Small molecules identified on human skin surface swabs

Swabs were taken from the skin surface of human volunteers in a pilot study. The material was dissolved in methanol and water and analysed by liquid chromatography with tandem mass spectrometry, and compounds were named by matching their fragment spectra to reference libraries. The skin surface carries secretions and breakdown products from the outer skin layer, along with residues of anything applied to it.

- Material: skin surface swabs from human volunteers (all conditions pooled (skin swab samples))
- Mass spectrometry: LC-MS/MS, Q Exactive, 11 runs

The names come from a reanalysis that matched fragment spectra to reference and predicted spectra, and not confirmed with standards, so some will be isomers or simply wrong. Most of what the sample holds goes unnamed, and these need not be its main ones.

- Glutamic acid	found in 4 of 11 runs
- Urocanic acid	found in 4 of 11 runs
- Arginine	found in 3 of 11 runs
- Citrulline	found in 3 of 11 runs
- Tyrosine	found in 2 of 11 runs

Urocanic acid, glutamic acid, arginine, citrulline and tyrosine are typical of the skin's natural moisturizing factor, a mix of amino acids and their derivatives released when the structural protein filaggrin is broken down in the outer skin layer.